## Mus musculus Yipf5, Protein YIPF5 [Q9EQQ2]

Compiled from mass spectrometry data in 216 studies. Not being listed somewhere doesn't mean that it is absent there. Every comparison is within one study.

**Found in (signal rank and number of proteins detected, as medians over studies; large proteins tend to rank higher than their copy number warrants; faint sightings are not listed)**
• liver-recruited macrophages — rank 560 of 4600 (1 study)
• cultured microglia — rank 1000 of 7000 (1 study)
• calvarial osteoblasts — rank 860 of 4800 (1 study)
• GT1-7 cells — rank 770 of 3700 (1 study)
• hematopoietic progenitor cells — rank 1200 of 6600 (1 study)
• gonadal white adipocytes — rank 1300 of 7600 (1 study)
• Paneth cells — rank 1300 of 4600 (1 study)
• bone marrow inflammatory monocytes — rank 1600 of 6700 (1 study)
• Paneth cells (Mus musculus with Salmonella enterica) — rank 1500 of 4600 (1 study)
• epididymal white adipose tissue — rank 1800 of 6700 (2 studies, 980 to 2600)
• retina — rank 1900 of 7300 (3 studies, 1300 to 2600)
• stomach — rank 2000 of 8000 (2 studies, 2000 to 2100)
• kidney — rank 1900 of 6600 (7 studies, 640 to 5100)
• pancreatic cancer organoids — rank 1700 of 5100 (1 study)
• pancreas — rank 2000 of 7400 (2 studies, 1600 to 2500)
• pancreatic cancer cells — rank 2100 of 7100 (1 study)
• hepatoma cells — rank 2300 of 8600 (1 study)
• embryonic cerebral cortex — rank 2000 of 6200 (2 studies, 1900 to 2100)
• spinal cord stem cell cultures — rank 1800 of 4900 (1 study)
• Hepa 1-6 cells — rank 1700 of 4500 (1 study)
• primary myoblasts — rank 1800 of 5000 (2 studies, 1500 to 2100)
• prostate — rank 1400 of 3100 (2 studies, 1200 to 1700)
• muscle stem cells — rank 2000 of 5900 (2 studies, 410 to 3600)
• BV-2 cells — rank 2200 of 7100 (2 studies, 1200 to 3300)
• cardiac outflow tract — rank 2100 of 6200 (1 study)
• cerebral cortex — rank 2300 of 7000 (3 studies, 1600 to 3900)
• intestinal epithelial cells — rank 2400 of 7300 (1 study)
• hypothalamus — rank 2300 of 6700 (4 studies, 1500 to 4200)
• pancreatic islets — rank 2400 of 7200 (4 studies, 590 to 2600)
• round spermatids — rank 2200 of 6100 (2 studies)
• intestinal organoids — rank 2200 of 5300 (2 studies, 1400 to 2900)
• pancreatic epithelial cells — rank 2200 of 5400 (1 study)
• bEnd.3 cells — rank 2300 of 5600 (1 study)
• embryonic fibroblasts — rank 2500 of 6600 (14 studies, middle half 1300 to 3000)
• cerebellum — rank 2500 of 6500 (2 studies, 2400 to 2500)
• cortical thymic epithelial cells — rank 1700 of 2900 (1 study)
• IMG microglial cells — rank 2700 of 7700 (2 studies, 2700 to 2800)
• intestine — rank 2700 of 7800 (2 studies, 2000 to 3500)
• CD4+ T cells — rank 2700 of 7100 (5 studies, 1700 to 4900)
• hippocampal neurons — rank 2700 of 7300 (2 studies, 2300 to 3200)
• γδT17 cells — rank 2500 of 6100 (1 study)
• skeletal muscle — rank 2600 of 6500 (3 studies, 2400 to 5300)
• ovary — rank 2900 of 7900 (1 study)
• Neuro-2a cells — rank 2800 of 7200 (2 studies, 1300 to 4300)
• testis — rank 3100 of 8400 (3 studies, 2300 to 3800)
• MIN6 cells — rank 2500 of 5600 (2 studies, 920 to 4100)
• ileum — rank 2600 of 6100 (1 study)
• aorta — rank 2200 of 4200 (2 studies, 2100 to 2400)
• subcutaneous white adipose tissue — rank 2900 of 6900 (2 studies, 2600 to 3200)
• proximal colon — rank 2700 of 5900 (1 study)
• cortex — rank 2900 of 6700 (1 study)
• AML12 cells — rank 2200 of 4100 (1 study)
• cortical neurons — rank 2800 of 6000 (3 studies, 2200 to 3000)
• Th2 cells — rank 3000 of 7100 (1 study)
• microglia — rank 3000 of 7000 (5 studies, 1500 to 4400)
• tenocytes — rank 2900 of 6200 (1 study)
• somites — rank 3200 of 7500 (1 study)
• distal colon — rank 2800 of 6000 (1 study)
• mast cells — rank 3000 of 6600 (1 study)
• quadriceps muscle — rank 2400 of 4000 (1 study)
• liver — rank 2800 of 5700 (37 studies, middle half 2100 to 3300)
• hepatocytes — rank 3100 of 7100 (2 studies, 2400 to 3900)
• CGR8 cells — rank 2900 of 6000 (1 study)
• sublingual gland — rank 2300 of 3900 (1 study)
• sperm — rank 2300 of 3800 (2 studies, 1400 to 3200)
• pericytes — rank 2700 of 5000 (1 study)
• skin fibroblasts — rank 2900 of 5400 (1 study)
• anterior presomitic mesoderm — rank 3400 of 7500 (1 study)
• lineage-negative bone marrow cells — rank 2500 of 4000 (1 study)
• astrocytes — rank 3300 of 6800 (2 studies, 2500 to 4100)
• cytotoxic T cells — rank 3300 of 6800 (3 studies, 3200 to 3400)
• small intestine epithelium — rank 2800 of 4900 (1 study)
• Pfa1 cells — rank 2600 of 4100 (1 study)
• small cell lung cancer cells — rank 3100 of 5700 (1 study)
• posterior presomitic mesoderm — rank 3500 of 7400 (1 study)
• thoracic aorta — rank 3600 of 7900 (1 study)
• embryonic stem cells — rank 3100 of 5700 (10 studies, middle half 3000 to 3200)
• CLU177 cells — rank 2600 of 4100 (1 study)
• MEF cells — rank 2900 of 5100 (1 study)
• bone marrow-derived macrophages — rank 3300 of 6300 (4 studies, 1900 to 3900)
• dentate gyrus — rank 2900 of 4700 (1 study)
• submandibular gland — rank 2700 of 3900 (1 study)
• spleen — rank 4000 of 8300 (5 studies, 3200 to 5600)
• AML cells — rank 3300 of 5600 (1 study)
• colon epithelial cells — rank 3000 of 4700 (1 study)
• subcutaneous adipose tissue — rank 4100 of 8700 (1 study)
• colon — rank 4200 of 8800 (3 studies, 3500 to 4900)
• spinal cord macrophages — rank 4100 of 8400 (1 study)
• brain endothelial cells — rank 3800 of 7200 (1 study)
• podocytes — rank 3900 of 7400 (1 study)
• gastruloids — rank 3200 of 5000 (1 study)
• splenic red pulp macrophages — rank 3700 of 6400 (1 study)
• lung tumor — rank 3200 of 5000 (2 studies, 3000 to 3500)
• visceral adipose tissue — rank 4300 of 8700 (1 study)
• peritoneal mast cells — rank 3200 of 4700 (1 study)
• CD8+ T cells — rank 3900 of 7100 (3 studies, 3600 to 4000)
• C2C12 cells — rank 3700 of 6100 (2 studies, 3300 to 4100)
• cancer-associated fibroblasts — rank 3500 of 5500 (1 study)
• fibroblasts — rank 4200 of 7900 (1 study)
• Ba/F3 cells — rank 3500 of 5300 (2 studies, 3300 to 3700)
• kidney tubules — rank 3900 of 6100 (2 studies, 3200 to 4600)
• head — rank 3900 of 5800 (1 study)
• peritoneal macrophages — rank 4200 of 6800 (1 study)
• MutuDC cells — rank 4200 of 6400 (1 study)
• kidney glomerulus — rank 4900 of 8800 (1 study)
• T cells — rank 4500 of 7400 (1 study)
• brown adipose tissue — rank 4700 of 7900 (1 study)
• liver sinusoidal endothelial cells — rank 4400 of 6500 (1 study)
• paw skin — rank 4600 of 6900 (2 studies, 4500 to 4800)
• dorsal root ganglion — rank 5000 of 7900 (3 studies, 3700 to 5000)
• embryo head — rank 4900 of 7400 (1 study)
• spermatocytes — rank 4800 of 7000 (1 study)
• primary neurons — rank 5600 of 9200 (1 study)
• glomeruli — rank 6200 of 9700 (1 study)

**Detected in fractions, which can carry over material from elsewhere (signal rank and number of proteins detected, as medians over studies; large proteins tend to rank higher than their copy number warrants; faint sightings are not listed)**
• small intestinal epithelial cells, membranes — rank 710 of 6400 (1 study)
• cortical neuron soma, soma — rank 770 of 5800 (1 study)
• mesothelial cells, membranes — rank 980 of 6000 (1 study)
• bone marrow, membranes — rank 1400 of 8500 (1 study)
• liver, nuclear extract — rank 1600 of 6500 (1 study)
• gonadal white adipocytes, culture medium — rank 1800 of 6900 (1 study)
• lung, nuclear extract — rank 1900 of 7400 (1 study)

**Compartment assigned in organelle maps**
• endoplasmic reticulum and golgi apparatus — E14TG2a cells

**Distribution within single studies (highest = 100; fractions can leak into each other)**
• fractions of neural stem cells: nucleus 100, whole 100, cytosol 48
• fractions of 4T1 cells: 2800 g pellet 100, blebbisomes 32, large extracellular vesicles 28, small extracellular vesicles 23, down to motile vesicles 22

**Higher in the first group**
• primary B cells from mouse lymph nodes | activated vs naive | quantified only in Activated control (n=3)
• B cells purified from lymph nodes of adult C57BL/6 mice | anti-IgM + anti-CD40 (40 h) vs naive | 2.5-fold (n=3)
• cytoplasmic fraction of bone marrow cells from INR leukemic mice co-cultured with bone marrow endothelial cells | Compound 27 Elovl1 inhibitor (5 days) vs vehicle | 1.5-fold (n=3)
• primary CD4+ T cells from mice transduced with an empty vector | CD3/CD28 activation for 48 h vs non-stimulated, empty vector | 1.6-fold (n=4)
• mouse E14Tg2a embryonic stem cells | 2iL to serum/LIF for 1 day vs 2iL | 1.6-fold (n=3)
• mouse EPP2 pancreatic cancer cells with doxycycline-induced Cas9 | Ctu1 knockout vs control, both with 50 nM rapamycin | 1.6-fold (n=5)
• mouse EPP2 pancreatic cancer cells with doxycycline-induced Cas9 | Elp3 knockout vs control, both with 50 nM rapamycin | 1.6-fold (n=5)
• mouse embryonic stem cell-derived gastruloids | 48 h vs 0 h | 1.9-fold (n=3)
• mouse embryonic stem cell-derived gastruloids | 96 h vs 0 h | 1.9-fold (n=3)
• mouse embryonic stem cell-derived gastruloids | 120 h vs 0 h | 1.7-fold (n=3)
• cultured primary mouse mast cells | IL-4 vs untreated | 1.7-fold (n=4)
• cultured primary mouse mast cells | IgE and IL-33 vs untreated | 1.7-fold (n=4)
• cultured primary mouse mast cells | IL-4 and IL-33 vs untreated | 2.5-fold (n=4)
• cultured primary mouse mast cells | IgE, IL-4 and IL-33 vs untreated | 2.8-fold (n=4)
• right ventricle of mice | Pkp2 conditional knockout vs control | 1.5-fold (n=5)
• sorted male germ cells from mouse testis | zygotene vs leptotene spermatocytes | 2.2-fold (n=3)
• sorted male germ cells from mouse testis | early diplotene vs late pachytene spermatocytes | 3.4-fold (n=3)
• subcutaneous white adipose tissue of adult male C57BL/6 mice | high-fat diet vs control diet | 2.5-fold (n=6)
• subcutaneous white adipose tissue of adult male C57BL/6 mice | high-fat diet in low responders vs control diet | 2.4-fold (n=5)
• visceral white adipose tissue of adult male C57BL/6 mice | high-fat diet in low responders vs control diet | 1.7-fold (n=6)

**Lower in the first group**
• mouse embryonic fibroblasts and early iPSC colonies during reprogramming with Yamanaka factors | day 3 vs day 0 of reprogramming, wild-type | 2.6-fold (n=3)
• mouse embryonic fibroblasts and early iPSC colonies during reprogramming with Yamanaka factors | day 3 vs day 0 of reprogramming, CYLD-deficient | 2.1-fold (n=3)
• medium conditioned for 24 h by gonadal white adipose tissue adipocytes from high-fat-diet-fed mice | medium from Atg7 knockout adipocytes vs medium from wild type adipocytes, both on high-fat diet | 1.5-fold (n=4)
• whole lenses of postnatal day 1 C57BL/6J mice | K6W-Ub transgenic vs wild type, at postnatal day 1 | 1.4-fold (n=3)
• Lin-negative leukemia stem cells sorted from spleens of leukemic mice | Slc6a6 (TauT) knockout vs wild type | 1.6-fold (n=5)
• RAW264.7-Dox-Cas9 mouse macrophage cells with Cas9 induced by doxycycline | LPS vs untreated, in ROSA control knockout cells | 1.7-fold (n=3)

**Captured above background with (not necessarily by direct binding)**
• APEX2 proximity-labelling streptavidin pull-downs from mouse C2C12 myoblasts | Twinkle-K320E-APEX2 vs empty vector | quantified only in K320E-APEX2 (n=3)
• streptavidin pull-downs of biotin-tetrazine clicked proteins from mouse DC2.4 dendritic cells | 10 µM sterculic acid vs vehicle, no LPS | 2.4-fold (n=3)
• streptavidin pull-downs of biotin-tetrazine clicked proteins from mouse DC2.4 dendritic cells | 10 µM sterculic acid vs vehicle, both after 100 ng/mL LPS for 24 h | 2.9-fold (n=3)
• streptavidin pull-downs of APEX2-biotinylated proteins from the striatum of adult mice with Anxa1-Cre-targeted dopamine axons | Anxa1-Cre APEX2 pull-down vs Cre-negative control, Lrrk2 G2019S vehicle | quantified only in G2019S vehicle (n=3)

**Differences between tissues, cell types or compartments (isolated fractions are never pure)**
• Mus musculus | brain capillary fraction vs whole brain lysate | 2.4-fold higher (n=4)
• Mus musculus nuclear extract | kidney vs liver, ZT4 | 2.5-fold lower (n=3)
• Mus musculus nuclear extract | kidney vs liver, ZT7 | 3.4-fold lower (n=3)
• Mus musculus | liver vs brain | 1.8-fold higher (n=2)
• Mus musculus nuclear extract | lung vs liver, ZT7 | 1.7-fold lower (n=3)
• mouse neural stem cells | nucleus vs cytosol | 1.9-fold higher (n=4)

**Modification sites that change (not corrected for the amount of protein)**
• Y39 phosphotyrosine (Q9EQQ2): mouse NMuMG mammary epithelial cells stably expressing the indicated construct | Fgfr2 lacking exon 18 vs full-length Fgfr2 | 2-fold lower (n=3)
• Y44 phosphotyrosine (Q9EQQ2): mouse NMuMG mammary epithelial cells stably expressing the indicated construct | Fgfr2 lacking exon 18 vs full-length Fgfr2 | 2.3-fold lower (n=3)